Vps29 Vacuolar protein sorting-associated protein 29 in Mus musculus [Q9QZ88] (entries 1 to 204 of 409)

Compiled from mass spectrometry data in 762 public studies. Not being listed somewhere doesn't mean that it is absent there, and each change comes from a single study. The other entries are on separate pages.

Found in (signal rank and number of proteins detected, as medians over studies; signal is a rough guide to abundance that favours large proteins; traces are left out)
mini-oocytes | no. 280 of 6000 (1 study)
GT1-7 cells | no. 240 of 3700 (1 study)
cultured microglia | no. 380 of 7000 (1 study)
mammary xenograft tumor (Homo sapiens with Mus musculus) | no. 440 of 8100 (1 study)
peritoneal mast cells | no. 360 of 4700 (1 study)
splenic red pulp macrophages | no. 430 of 6400 (1 study)
nucleus pulposus | no. 360 of 4300 (1 study)
hematopoietic progenitor cells | no. 470 of 6600 (1 study)
preosteoclasts | no. 430 of 5600 (1 study)
peritoneal macrophages | no. 490 of 6800 (1 study)
liver sinusoidal endothelial cells | no. 510 of 6500 (1 study)
subcutaneous adipose tissue | no. 530 of 6200 (2 studies, 440 to 610)
visceral adipose tissue | no. 540 of 6300 (2 studies, 530 to 550)
spinal cord macrophages | no. 620 of 8400 (1 study)
back skin dermis | no. 310 of 1900 (1 study)
ear dermis | no. 320 of 2000 (1 study)
alveolar macrophages | no. 460 of 4000 (1 study)
BV-2 cells | no. 570 of 6000 (5 studies, 320 to 1700)
pancreatic cancer cells | no. 620 of 7100 (1 study)
small cell lung cancer cells | no. 570 of 5700 (1 study)
frontal cortex | no. 490 of 4200 (3 studies, 480 to 1800)
cortico-hippocampal neurons | no. 470 of 3800 (1 study)
peripheral nerve | no. 440 of 2900 (1 study)
Hoxb8-derived macrophages | no. 540 of 4300 (1 study)
C2C12 cells | no. 650 of 6100 (2 studies, 290 to 1000)
primary neurons | no. 600 of 5000 (2 studies, 540 to 650)
bone marrow inflammatory monocytes | no. 690 of 6700 (1 study)
epididymal white adipose tissue | no. 580 of 4800 (5 studies, 320 to 930)
gonadal white adipocytes | no. 770 of 7600 (1 study)
cultured hippocampal neurons | no. 590 of 4400 (1 study)
microglia | no. 680 of 5600 (10 studies, middle half 570 to 760)
lung adenocarcinoma cells | no. 680 of 5500 (1 study)
C2C12 myotubes | no. 570 of 3700 (4 studies, 110 to 830)
bone marrow-derived macrophages (Mus musculus with Mycobacterium avium) | no. 440 of 2100 (1 study)
hippocampal neurons | no. 820 of 7300 (2 studies, 560 to 1100)
IMG microglial cells | no. 850 of 7700 (2 studies, 830 to 870)
AML cells | no. 740 of 5600 (1 study)
immortalized bone marrow-derived macrophages | no. 710 of 5100 (3 studies, 570 to 920)
bone marrow neutrophils | no. 650 of 4000 (3 studies, 560 to 780)
macrophages | no. 760 of 5500 (2 studies, 340 to 1200)
MEF cells | no. 750 of 5100 (1 study)
bone marrow-derived macrophages | no. 630 of 3600 (13 studies, middle half 460 to 820)
peritoneal exudate cells | no. 730 of 4700 (1 study)
neural progenitor cells | no. 720 of 4600 (2 studies, 660 to 780)
dorsal root ganglion macrophages | no. 460 of 1900 (1 study)
pericytes | no. 760 of 5000 (1 study)
oocytes | no. 480 of 2000 (7 studies, 370 to 840)
thoracic aorta | no. 720 of 4400 (2 studies, 570 to 870)
neural retina | no. 860 of 6200 (2 studies, 730 to 1000)
thalamus | no. 1000 of 8800 (1 study)
glomerular endothelial cells | no. 700 of 4000 (1 study)
reprogrammed hepatocytes | no. 690 of 3800 (1 study)
tenocytes | no. 880 of 6200 (1 study)
spinal cord stem cell cultures | no. 780 of 4900 (1 study)
cortical cultures (Mus musculus with Human alphaherpesvirus 1) | no. 720 of 4100 (1 study)
calvarial osteoblasts | no. 790 of 4800 (1 study)
iKras PDAC cells | no. 810 of 5100 (1 study)
BMA3.1A7 cells | no. 850 of 5500 (1 study)
adipose tissue | no. 930 of 6500 (1 study)
hippocampal graft (Homo sapiens with Mus musculus) | no. 1000 of 7600 (1 study)
cortical cultures | no. 760 of 4200 (1 study)
corpus callosum | no. 850 of 5100 (2 studies, 770 to 920)
cortical thymic epithelial cells | no. 640 of 2900 (1 study)
RAW264.7 cells | no. 840 of 5100 (4 studies, 340 to 1100)
blood progenitor cells | no. 1100 of 8300 (1 study)
prefrontal cortex | no. 890 of 5600 (4 studies, 820 to 2900)
mIMCD-3 cells | no. 850 of 5100 (2 studies, 590 to 1100)
aorta | no. 760 of 4000 (4 studies, 530 to 870)
ventral tegmental area | no. 690 of 3200 (1 study)
anterior presomitic mesoderm | no. 1000 of 7500 (1 study)
pluripotent stem cells | no. 1000 of 7000 (1 study)
oocytes and preimplantation embryos | no. 630 of 2600 (1 study)
thymus | no. 1100 of 7800 (3 studies, 970 to 1400)
somites | no. 1100 of 7500 (1 study)
gonadal adipose tissue | no. 1000 of 6400 (1 study)
marginal zone B cells | no. 880 of 4900 (1 study)
Hepa 1-6 cells | no. 990 of 6100 (2 studies, 840 to 1100)
splenic marginal zone B cells | no. 890 of 4900 (1 study)
hippocampus | no. 800 of 4000 (45 studies, middle half 630 to 1100)
C2C12 myoblasts | no. 530 of 1700 (1 study)
posterior presomitic mesoderm | no. 1100 of 7400 (1 study)
leukemia stem cells | no. 1000 of 6100 (2 studies, 900 to 1100)
feces | no. 410 of 990 (1 study)
germinal vesicle oocytes | no. 800 of 3800 (2 studies, 500 to 1100)
bone marrow | no. 870 of 4400 (4 studies, 690 to 2000)
embryonic fibroblasts | no. 920 of 5000 (25 studies, middle half 730 to 1000)
brainstem | no. 940 of 5000 (2 studies, 780 to 1100)
subcutaneous white adipose tissue | no. 1000 of 6100 (3 studies, 920 to 1400)
kidney medullary cells | no. 870 of 4200 (1 study)
kidney | no. 940 of 4800 (26 studies, middle half 810 to 1200)
type II pneumocytes | no. 540 of 1600 (1 study)
MIN6 cells | no. 1000 of 5600 (2 studies, 470 to 1600)
bone marrow-derived dendritic cells | no. 730 of 2900 (2 studies, 680 to 780)
synovial fluid | no. 600 of 2000 (1 study)
ovary | no. 1100 of 6900 (2 studies, 1000 to 1300)
lens | no. 760 of 3100 (2 studies, 660 to 850)
hypothalamus | no. 860 of 3900 (9 studies, middle half 710 to 920)
spermatocytes | no. 1200 of 7000 (1 study)
RAW264.7 cells (Mus musculus with Streptococcus suis) | no. 730 of 2800 (1 study)
neuroblastoma tumor | no. 1200 of 8200 (2 studies, 820 to 1700)
CD4+ T cells | no. 1100 of 6600 (8 studies, middle half 850 to 1500)
cerebral cortex | no. 950 of 4800 (14 studies, middle half 810 to 1300)
podocytes | no. 1000 of 5500 (2 studies, 830 to 1200)
LM3 cells | no. 1100 of 5800 (1 study)
diaphragm | no. 1100 of 6100 (1 study)
dorsal root ganglion | no. 1200 of 7900 (3 studies, 970 to 1300)
MII oocytes | no. 1000 of 5200 (3 studies, 820 to 1300)
MutuDC cells | no. 1100 of 6400 (1 study)
brain | no. 970 of 4700 (42 studies, middle half 770 to 1400)
kidney (Mus musculus with Mouse kidney parvovirus) | no. 640 of 2100 (1 study)
bone marrow-derived dendritic cells (Mus musculus with Murine coronavirus) | no. 720 of 2600 (1 study)
forebrain | no. 980 of 4700 (2 studies, 870 to 1100)
Ba/F3 cells | no. 1000 of 4900 (3 studies, 710 to 1300)
embryo | no. 1100 of 5400 (2 studies, 500 to 1600)
metaphase II oocytes | no. 580 of 1600 (1 study)
inhibitory forebrain neurons | no. 890 of 3800 (1 study)
cerebellum | no. 980 of 4500 (10 studies, middle half 750 to 1100)
activated splenocytes | no. 1000 of 5000 (1 study)
round spermatids | no. 1200 of 6100 (2 studies, 720 to 1600)
spinal cord | no. 840 of 3300 (5 studies, 820 to 1600)
AML12 cells | no. 940 of 4100 (3 studies, 300 to 1600)
kidney tubules | no. 1200 of 6100 (2 studies, 1100 to 1200)
lung | no. 1100 of 5400 (20 studies, middle half 680 to 1400)
skin fibroblasts | no. 1100 of 5400 (1 study)
mesangial cells | no. 880 of 3500 (1 study)
astrocytes | no. 1200 of 6800 (2 studies, 870 to 1600)
natural killer cells | no. 1000 of 4600 (1 study)
gastruloids | no. 1100 of 5000 (1 study)
circle of Willis | no. 950 of 4000 (1 study)
pancreatic cancer organoids | no. 1100 of 5100 (1 study)
γδT17 cells | no. 1200 of 6100 (1 study)
cortex | no. 980 of 4200 (3 studies, 660 to 1100)
brown adipose tissue | no. 1000 of 4500 (10 studies, middle half 850 to 1200)
late 2-cell embryo | no. 1100 of 5200 (2 studies, 650 to 1600)
late 1-cell embryo | no. 1100 of 5200 (2 studies, 700 to 1500)
embryo head | no. 1300 of 7400 (1 study)
sciatic nerve | no. 1100 of 5500 (6 studies, 420 to 1800)
cancer-associated fibroblasts | no. 1100 of 5500 (1 study)
stomach | no. 1400 of 7700 (3 studies, 1200 to 1900)
pancreatic islets | no. 1200 of 5700 (6 studies, 630 to 2000)
striatum | no. 1100 of 5100 (9 studies, middle half 970 to 1600)
Paneth cells (Mus musculus with Salmonella enterica) | no. 1000 of 4600 (1 study)
hepatoma cells | no. 1400 of 8600 (1 study)
large intestine | no. 1300 of 7300 (1 study)
mammary tumor cells | no. 820 of 2800 (2 studies, 610 to 1000)
embryonic cerebral cortex | no. 1200 of 6200 (2 studies, 990 to 1500)
T cells | no. 1100 of 5100 (4 studies, 910 to 1400)
bEnd.3 cells | no. 1200 of 5300 (2 studies, 840 to 1500)
olfactory bulb | no. 1100 of 4800 (2 studies, 440 to 1800)
Paneth cells | no. 1100 of 4600 (1 study)
activated B cells | no. 1400 of 7800 (2 studies, 1300 to 1600)
skin | no. 840 of 2700 (3 studies, 730 to 1000)
blood basophils | no. 980 of 3700 (1 study)
full-grown oocytes | no. 920 of 3200 (2 studies, 460 to 1400)
primary myoblasts | no. 1200 of 5000 (2 studies, 430 to 1900)
kidney glomerulus | no. 1500 of 8800 (1 study)
prostate | no. 910 of 3100 (2 studies, 880 to 930)
spleen | no. 1300 of 6300 (12 studies, middle half 1000 to 1500)
cardiac outflow tract | no. 1300 of 6200 (1 study)
testis | no. 1200 of 5500 (8 studies, middle half 1100 to 1500)
gastrocnemius muscle | no. 920 of 3100 (6 studies, 290 to 2000)
glomeruli | no. 1600 of 9700 (1 study)
fibroblasts | no. 1300 of 6400 (2 studies, 1200 to 1500)
retinal progenitor cells | no. 1200 of 4700 (1 study)
Neuro-2a cells | no. 1200 of 5200 (4 studies, 400 to 1800)
MPC3 cells | no. 860 of 2500 (1 study)
neocortex | no. 1200 of 5100 (1 study)
B16 cells | no. 1300 of 5600 (1 study)
glomerulus | no. 1100 of 4200 (5 studies, 640 to 2100)
trachea | no. 620 of 1300 (1 study)
bone marrow monocytes | no. 1100 of 4100 (1 study)
lung neutrophils | no. 1100 of 4000 (2 studies, 1100 to 1200)
brain endothelial cells | no. 1200 of 4300 (5 studies, 750 to 1500)
B16-F10 cells | no. 1500 of 7400 (1 study)
NIH-3T3 cells | no. 1200 of 4600 (8 studies, middle half 1100 to 1400)
cecum | no. 1200 of 4200 (1 study)
naive CD8+ T cells | no. 1200 of 4700 (2 studies, 1100 to 1300)
CD8+ T cells | no. 1400 of 6500 (15 studies, middle half 1100 to 1800)
morula | no. 890 of 2400 (4 studies, 800 to 1800)
N9 microglia | no. 1400 of 6300 (1 study)
J774A.1 cells | no. 1400 of 5900 (1 study)
cytotoxic T cells | no. 1500 of 6600 (5 studies, 1300 to 1700)
T-cell blasts | no. 1200 of 4100 (1 study)
jejunum | no. 1200 of 4500 (4 studies, 640 to 1800)
heart left ventricle | no. 970 of 2900 (7 studies, 720 to 2300)
spinal cord neural stem cells | no. 1300 of 5400 (1 study)
small intestine | no. 1400 of 6000 (2 studies, 1000 to 1800)
liver-recruited macrophages | no. 1200 of 4600 (1 study)
mixed forebrain culture | no. 1100 of 3300 (1 study)
cochlea | no. 660 of 1300 (1 study)
lymph node T cells | no. 1500 of 7000 (1 study)
retina | no. 1200 of 4500 (11 studies, middle half 1100 to 1600)
medial prefrontal cortex | no. 910 of 2400 (1 study)
Y1 cells | no. 1100 of 3400 (1 study)
kidney cortex | no. 760 of 1700 (1 study)
liver | no. 1300 of 4800 (87 studies, middle half 1100 to 1600)
left atrium | no. 1400 of 5300 (2 studies, 1200 to 1500)
lens fiber cells | no. 900 of 2300 (1 study)
embryonic stem cells | no. 1300 of 4900 (24 studies, middle half 1100 to 1700)
CLU177 cells | no. 1200 of 4100 (1 study)
paw skin | no. 1600 of 6900 (2 studies, 1500 to 1600)
heart | no. 1200 of 3900 (29 studies, middle half 950 to 1300)
Th2 cells | no. 1600 of 7200 (2 studies, 1000 to 2200)
E0771 cells | no. 1500 of 6000 (1 study)